## Protein RFS1 (RFS1), Saccharomyces cerevisiae

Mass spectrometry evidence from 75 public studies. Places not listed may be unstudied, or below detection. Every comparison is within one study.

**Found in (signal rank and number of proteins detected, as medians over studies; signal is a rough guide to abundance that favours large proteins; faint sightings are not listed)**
cultured cells — no. 1100 of 3300 (68 studies, middle half 840 to 1500)
colonies — no. 1200 of 2500 (1 study)
meiotic cells — no. 1300 of 2600 (1 study)

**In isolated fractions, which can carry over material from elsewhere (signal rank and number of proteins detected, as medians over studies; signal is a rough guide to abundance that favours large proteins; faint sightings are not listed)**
cultured cells, vacuoles — no. 350 of 2000 (1 study)
cultured cells, crude membranes — no. 660 of 3500 (1 study)
cultured cells, mitochondria — no. 840 of 3500 (2 studies, 530 to 1200)
cultured cells, 1,000 g pellet — no. 1100 of 3900 (1 study)

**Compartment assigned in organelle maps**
plasma membrane (UniProt gives cytoplasm and membrane raft) — yeast cells

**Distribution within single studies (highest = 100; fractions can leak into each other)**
fractions of cultured cells: crude membranes 100, carbonate-washed membranes 70, whole 70, ER membranes, Rtn1 immunoisolation 46
fractions of cultured cells: 1,000 g pellet 100, 3,000 g pellet 78, 6,000 g pellet 66, 12,000 g pellet 29, down to cytosol 2

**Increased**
tunicamycin (4 h) vs untreated, in rpn4 deletion cells, in wild-type Saccharomyces cerevisiae cells grown in SCD medium: 1.6-fold (n=4)
nitrogen limitation (C/N 30) vs carbon limitation, in Saccharomyces cerevisiae chemostat cultures at dilution rate 0.2 per hour: 1.4-fold (n=2)
nitrogen limitation (C/N 50) vs carbon limitation, in Saccharomyces cerevisiae chemostat cultures at dilution rate 0.2 per hour: 1.5-fold (n=2)
37 °C for 60 min vs 25 °C, wild type, in Saccharomyces cerevisiae cells: 1.9-fold (n=3)
41°C for 4 h vs 25°C, in wild-type, in Saccharomyces cerevisiae BY4741 cells grown in YPD: 1.6-fold (n=3)
ethanol vs glucose as carbon source, wild type, in Saccharomyces cerevisiae cells: 2-fold (n=4)
prior heat shock vs no heat shock, 1 h glucose starvation, in haploid Saccharomyces cerevisiae cells grown in SCD medium: 1.6-fold (n=4)

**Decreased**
Hsf1 depletion with Msn2/Msn4 deletion vs wild type, at 37 °C for 60 min, in Saccharomyces cerevisiae cells: 2.4-fold (n=3)
Hsf1 depletion with Msn2/Msn4 deletion vs wild type, at 42 °C for 60 min, in Saccharomyces cerevisiae cells: 1.9-fold (n=3)
Hsf1 depletion with Msn2/Msn4 deletion vs control strain, at 37 °C for 30 min, in Saccharomyces cerevisiae anchor-away strain cells: 2-fold (n=3)
Hsf1 depletion with Msn2/Msn4 deletion vs control strain, at 42 °C for 30 min, in Saccharomyces cerevisiae anchor-away strain cells: 1.6-fold (n=3)
2 h recovery vs YPE growth, wild type, in Saccharomyces cerevisiae cells: 1.8-fold (n=3)
pho81 deletion vs wild type, both under phosphate starvation, in Saccharomyces cerevisiae W303-derived yeast cells: 1.7-fold (n=3)
atg13 pho81 double deletion vs wild type, both under phosphate starvation, in Saccharomyces cerevisiae W303-derived yeast cells: 1.6-fold (n=3)

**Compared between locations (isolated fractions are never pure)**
Rtn1-isolated ER membranes vs whole cell lysate, in Saccharomyces cerevisiae cells expressing Rtn1 bait grown in SCD complete medium: 1.7-fold lower (n=3)